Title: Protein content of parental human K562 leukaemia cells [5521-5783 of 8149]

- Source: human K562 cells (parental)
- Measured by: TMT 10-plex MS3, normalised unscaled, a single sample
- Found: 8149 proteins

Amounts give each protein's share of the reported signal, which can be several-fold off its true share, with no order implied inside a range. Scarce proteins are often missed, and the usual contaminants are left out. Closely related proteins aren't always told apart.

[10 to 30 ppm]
- ABAT 4-aminobutyrate aminotransferase, mitochondrial
- ABHD17B Alpha/beta hydrolase domain-containing protein 17B
- ABL2 Tyrosine-protein kinase ABL2
- AC118549.1 ZZ-type zinc finger-containing protein 3
- ADAT1 tRNA-specific adenosine deaminase 1
- ADAT3 Probable inactive tRNA-specific adenosine deaminase-like protein 3
- ADIPOR1 Adiponectin receptor protein 1
- AEBP1 Adipocyte enhancer-binding protein 1
- AGPAT2 1-acyl-sn-glycerol-3-phosphate acyltransferase beta
- AHDC1 Transcription factor Gibbin
- AIF1 Allograft inflammatory factor 1
- ALDH3A2 Aldehyde dehydrogenase family 3 member A2
- ALG6 Dolichyl pyrophosphate Man9GlcNAc2 alpha-1,3-glucosyltransferase
- ALKBH8 tRNA (carboxymethyluridine(34)-5-O)-methyltransferase ALKBH8
- ALS2 Alsin
- AMBRA1 Activating molecule in BECN1-regulated autophagy protein 1
- ANKRD44 Serine/threonine-protein phosphatase 6 regulatory ankyrin repeat subunit B
- APC Adenomatous polyposis coli protein
- APH1A Gamma-secretase subunit APH-1A
- APOBEC3F DNA dC->dU-editing enzyme APOBEC-3F
- APOL3 Apolipoprotein L3
- APP Amyloid-beta precursor protein
- ARHGAP11A Rho GTPase-activating protein 11A
- ARHGEF11 Rho guanine nucleotide exchange factor 11
- ARL8A ADP-ribosylation factor-like protein 8A
- ASAP3 Arf-GAP with SH3 domain, ANK repeat and PH domain-containing protein 3
- ATG4A Cysteine protease ATG4A
- ATP5MPL ATP synthase membrane subunit 6.8PL
- B3GNT2 N-acetyllactosaminide beta-1,3-N-acetylglucosaminyltransferase 2
- BCKDK Branched-chain alpha-ketoacid dehydrogenase kinase
- BCL7C B-cell CLL/lymphoma 7 protein family member C
- BLK Tyrosine-protein kinase Blk
- BLNK B-cell linker protein
- BLOC1S3 Biogenesis of lysosome-related organelles complex 1 subunit 3
- BRPF3 Bromodomain and PHD finger-containing protein 3
- BTBD1 BTB/POZ domain-containing protein 1
- C12orf10 chromosome 12 open reading frame 10
- C15orf40 UPF0235 protein C15orf40
- C16orf87 UPF0547 protein C16orf87
- C20orf27 chromosome 20 open reading frame 27
- C3orf58 chromosome 3 open reading frame 58
- C5orf24 UPF0461 protein C5orf24
- C7orf25 UPF0415 protein C7orf25
- CCDC186 Coiled-coil domain-containing protein 186
- CCDC32 Coiled-coil domain-containing protein 32
- CCDC97 Coiled-coil domain-containing protein 97
- CCND3 G1/S-specific cyclin-D3
- CD84 SLAM family member 5
- CDC42EP1 Cdc42 effector protein 1
- CENPL Centromere protein L
- CEP104 Centrosomal protein of 104 kDa
- CEP41 Centrosomal protein of 41 kDa
- CEP63 Centrosomal protein of 63 kDa
- CEP78 Centrosomal protein of 78 kDa
- CHKA Choline kinase alpha
- CHRAC1 Chromatin accessibility complex protein 1
- CHST14 Carbohydrate sulfotransferase 14
- CINP Cyclin-dependent kinase 2-interacting protein
- CIR1 Corepressor interacting with RBPJ 1
- CLCN5 H(+)/Cl(-) exchange transporter 5
- CLYBL Citramalyl-CoA lyase, mitochondrial
- COMMD2 COMM domain-containing protein 2
- CPEB4 Cytoplasmic polyadenylation element-binding protein 4
- CPQ Carboxypeptidase Q
- CPTP Ceramide-1-phosphate transfer protein
- CRADD Death domain-containing protein CRADD
- CTCFL Transcriptional repressor CTCFL
- CUTC Copper homeostasis protein cutC homolog
- DCAF10 DDB1- and CUL4-associated factor 10
- DDX11 ATP-dependent DNA helicase DDX11
- DENND4B DENN domain-containing protein 4B
- DHDDS Dehydrodolichyl diphosphate synthase complex subunit DHDDS
- DHRS1 Dehydrogenase/reductase SDR family member 1
- DNAH1 Dynein axonemal heavy chain 1
- DUSP9 Dual specificity protein phosphatase 9
- DUX4 Double homeobox protein 4
- E2F3 Transcription factor E2F3
- EEF1AKMT1 EEF1A lysine methyltransferase 1
- EFHD1 EF-hand domain-containing protein D1
- EIF2AK3 Eukaryotic translation initiation factor 2-alpha kinase 3
- ENAH Protein enabled homolog
- ERCC6 ERCC excision repair 6, chromatin remodeling factor
- ERGIC2 Endoplasmic reticulum-Golgi intermediate compartment protein 2
- ETV6 Transcription factor ETV6
- EXD2 Exonuclease 3'-5' domain-containing protein 2
- EXTL3 Exostosin-like 3
- FADS3 Fatty acid desaturase 3
- FAIM Fas apoptotic inhibitory molecule 1
- FAM111B Serine protease FAM111B
- FAM206A family with sequence similarity 206 member A
- FANCE Fanconi anemia group E protein
- FANCL E3 ubiquitin-protein ligase FANCL
- FBXO38 F-box only protein 38
- FBXO42 F-box only protein 42
- FBXW9 F-box/WD repeat-containing protein 9
- FHL1 Four and a half LIM domains protein 1
- FOXJ3 Forkhead box protein J3
- FURIN Furin
- GALNS N-acetylgalactosamine-6-sulfatase
- GATD1 Glutamine amidotransferase-like class 1 domain-containing protein 1
- GBP2 Guanylate-binding protein 2
- GEN1 Flap endonuclease GEN homolog 1
- GENCDS_ENST00000321367.7 septin 1
- GM2A Ganglioside GM2 activator
- GON7 EKC/KEOPS complex subunit GON7
- GPBP1 Vasculin
- GPN2 GPN-loop GTPase 2
- GPR107 Protein GPR107
- GRAMD1A Protein Aster-A
- GRAMD4 GRAM domain-containing protein 4
- GTPBP3 5-taurinomethyluridine-[tRNA] synthase subunit GTPB3, mitochondrial
- GULP1 PTB domain-containing engulfment adapter protein 1
- HDDC3 Guanosine-3',5'-bis(diphosphate) 3'-pyrophosphohydrolase MESH1
- HHEX Hematopoietically-expressed homeobox protein HHEX
- IFIT3 Interferon-induced protein with tetratricopeptide repeats 3
- IFT20 Intraflagellar transport protein 20 homolog
- IFT81 Intraflagellar transport protein 81 homolog
- ING3 Inhibitor of growth protein 3
- INIP SOSS complex subunit C
- ISG15 Ubiquitin-like protein ISG15
- ITPRIP Inositol 1,4,5-trisphosphate receptor-interacting protein
- JTB Protein JTB
- KAT14 Cysteine-rich protein 2-binding protein
- KIAA0355
- KIAA1211
- KIZ Centrosomal protein kizuna
- KLHL12 Kelch-like protein 12
- L3HYPDH Trans-3-hydroxy-L-proline dehydratase
- LIN37 Protein lin-37 homolog
- LRRC14 Leucine-rich repeat-containing protein 14
- LRRC20 Leucine-rich repeat-containing protein 20
- LSM11 U7 snRNA-associated Sm-like protein LSm11
- MAP3K6 Mitogen-activated protein kinase kinase kinase 6
- MAP4K1 Mitogen-activated protein kinase kinase kinase kinase 1
- MAP4K2 Mitogen-activated protein kinase kinase kinase kinase 2
- MAST2 Microtubule-associated serine/threonine-protein kinase 2
- MCUB Calcium uniporter regulatory subunit MCUb, mitochondrial
- MEAF6 Chromatin modification-related protein MEAF6
- MED21 Mediator of RNA polymerase II transcription subunit 21
- MINDY4 Probable ubiquitin carboxyl-terminal hydrolase MINDY-4
- MPP5 membrane palmitoylated protein 5
- MTFR1 Mitochondrial fission regulator 1
- MTHFSD Methenyltetrahydrofolate synthase domain-containing protein
- MTMR10 Myotubularin-related protein 10
- MYEF2 Myelin expression factor 2
- MYO5A Unconventional myosin-Va
- NAB2 NGFI-A-binding protein 2
- NADK NAD kinase
- NDUFA11 NADH dehydrogenase [ubiquinone] 1 alpha subcomplex subunit 11
- NDUFB3 NADH dehydrogenase [ubiquinone] 1 beta subcomplex subunit 3
- NEO1 Neogenin
- NEU3 Sialidase-3
- NFE2 Transcription factor NF-E2 45 kDa subunit
- NME1 Nucleoside diphosphate kinase A
- NOL4L Nucleolar protein 4-like
- NOP10 H/ACA ribonucleoprotein complex subunit 3
- NT5C3B 7-methylguanosine phosphate-specific 5'-nucleotidase
- NUDT16L1 Tudor-interacting repair regulator protein
- NXT2 NTF2-related export protein 2
- OIP5 Protein Mis18-beta
- PARP9 Protein mono-ADP-ribosyltransferase PARP9
- PAX5 Paired box protein Pax-5
- PCGF5 Polycomb group RING finger protein 5
- PDZD11 PDZ domain-containing protein 11
- PIGU GPI-anchor transamidase component PIGU
- PLA2G12A Group XIIA secretory phospholipase A2
- POLR3G DNA-directed RNA polymerase III subunit RPC7
- POLR3H DNA-directed RNA polymerase III subunit RPC8
- POLR3K DNA-directed RNA polymerase III subunit RPC10
- PPP1R11 E3 ubiquitin-protein ligase PPP1R11
- PPP1R35 Protein phosphatase 1 regulatory subunit 35
- PTMS Parathymosin
- PTPRS Receptor-type tyrosine-protein phosphatase S
- QPCTL Glutaminyl-peptide cyclotransferase-like protein
- R3HCC1L Coiled-coil domain-containing protein R3HCC1L
- RAB33B Ras-related protein Rab-33B
- RAC2 Ras-related C3 botulinum toxin substrate 2
- RAD51AP1 RAD51-associated protein 1
- RAD9A Cell cycle checkpoint control protein RAD9A
- RBP5 Retinol-binding protein 5
- REXO5 RNA exonuclease 5
- RFWD3 E3 ubiquitin-protein ligase RFWD3
- RHOBTB3 Rho-related BTB domain-containing protein 3
- RIC1 Guanine nucleotide exchange factor subunit RIC1
- RNF121 E3 ubiquitin ligase RNF121
- RNF149 E3 ubiquitin-protein ligase RNF149
- RNF34 E3 ubiquitin-protein ligase RNF34
- RPL36AL Ribosomal protein eL42-like
- RRN3 RNA polymerase I-specific transcription initiation factor RRN3
- SCO1 Protein SCO1 homolog, mitochondrial
- SCO2 Protein SCO2 homolog, mitochondrial
- SENP7 Sentrin-specific protease 7
- SEPHS2 Selenide, water dikinase 2
- SERGEF Secretion-regulating guanine nucleotide exchange factor
- SERINC3 Serine incorporator 3
- SLC22A18 solute carrier family 22 member 18
- SLC29A2 Equilibrative nucleoside transporter 2
- SLC35F6 Solute carrier family 35 member F6
- SLC37A4 Glucose-6-phosphate exchanger SLC37A4
- SLC39A3 Zinc transporter ZIP3
- SLC5A6 Sodium-dependent multivitamin transporter
- SLC6A6 Sodium- and chloride-dependent taurine transporter
- SLC7A11 Cystine/glutamate transporter
- SMAD5 Mothers against decapentaplegic homolog 5
- SNAP47 Synaptosomal-associated protein 47
- SNAPC1 snRNA-activating protein complex subunit 1
- SNAPC4 snRNA-activating protein complex subunit 4
- SPINDOC Spindlin interactor and repressor of chromatin-binding protein
- SPNS1 Protein spinster homolog 1
- SSH2 Protein phosphatase Slingshot homolog 2
- SSNA1 Microtubule nucleation factor SSNA1
- ST3GAL2 CMP-N-acetylneuraminate-beta-galactosamide-alpha-2,3-sialyltransferase 2
- ST7 Suppressor of tumorigenicity 7 protein
- TAB2 TGF-beta-activated kinase 1 and MAP3K7-binding protein 2
- TAF3 Transcription initiation factor TFIID subunit 3
- TBC1D22B TBC1 domain family member 22B
- TCL1A T-cell leukemia/lymphoma protein 1A
- TFDP1 Transcription factor Dp-1
- TFEB Transcription factor EB
- THEMIS2 Protein THEMIS2
- TIMM10B Mitochondrial import inner membrane translocase subunit Tim10 B
- TIMM29 Mitochondrial import inner membrane translocase subunit Tim29
- TIMP1 Metalloproteinase inhibitor 1
- TMC6 Transmembrane channel-like protein 6
- TMED3 Transmembrane emp24 domain-containing protein 3
- TMEM11 Transmembrane protein 11, mitochondrial
- TMEM168 Transmembrane protein 168
- TMEM63A Mechanosensitive cation channel TMEM63A
- TMEM65 Transmembrane protein 65
- TMEM87B Transmembrane protein 87B
- TOM1L2 TOM1-like protein 2
- TOMM6 Mitochondrial import receptor subunit TOM6 homolog
- TRAF3IP2 E3 ubiquitin ligase TRAF3IP2
- TRDMT1 tRNA (cytosine(38)-C(5))-methyltransferase
- TRIM14 Tripartite motif-containing protein 14
- TSR3 18S rRNA aminocarboxypropyltransferase
- TUBGCP5 Gamma-tubulin complex component 5
- TWNK Twinkle mtDNA helicase
- TWSG1 Twisted gastrulation protein homolog 1
- UBA7 Ubiquitin-like modifier-activating enzyme 7
- UBE2L6 Ubiquitin/ISG15-conjugating enzyme E2 L6
- USP54 Ubiquitin carboxyl-terminal hydrolase 54
- VAMP4 Vesicle-associated membrane protein 4
- VKORC1 Vitamin K epoxide reductase complex subunit 1
- VPS54 Vacuolar protein sorting-associated protein 54
- WIPF3 WAS/WASL-interacting protein family member 3
- YIPF3 Protein YIPF3
- YIPF4 Protein YIPF4
- YY1AP1 YY1-associated protein 1
- ZBTB48 Zinc finger and BTB domain-containing protein 48
- ZFPL1 Zinc finger protein-like 1
- ZMYND11 Zinc finger MYND domain-containing protein 11
- ZNF107 Zinc finger protein 107
- ZNF48 Zinc finger protein 48
- ZNF587 Zinc finger protein 587
- ZNF595 Zinc finger protein 595
- ZNF629 Zinc finger protein 629
- ZNF639 Zinc finger protein 639
- ZNF706 Zinc finger protein 706
- ZNF740 Zinc finger protein 740
- ZNF770 Zinc finger protein 770
- ZNF845 Zinc finger protein 845
- ZRSR2 U2 small nuclear ribonucleoprotein auxiliary factor 35 kDa subunit-related protein 2